# UBE2O ((E3-independent) E2 ubiquitin-conjugating enzyme) in Bos taurus

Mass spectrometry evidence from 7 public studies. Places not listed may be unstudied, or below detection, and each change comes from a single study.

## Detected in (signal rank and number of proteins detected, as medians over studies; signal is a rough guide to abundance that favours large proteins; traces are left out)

* arcuate nucleus	no. 940 of 4300 (1 study)
* oocytes	no. 520 of 840 (1 study)
* testis	no. 1700 of 4400 (1 study)
* granulosa cells	no. 1800 of 4100 (1 study)
* submandibular gland	no. 1600 of 3100 (1 study)
* kidney	no. 3200 of 5200 (1 study)

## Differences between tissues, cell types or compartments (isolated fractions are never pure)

* insoluble fraction of lens cortex fiber cells from bovine lenses | outer cortex region 2 vs inner cortex | 3.8-fold higher (n=4)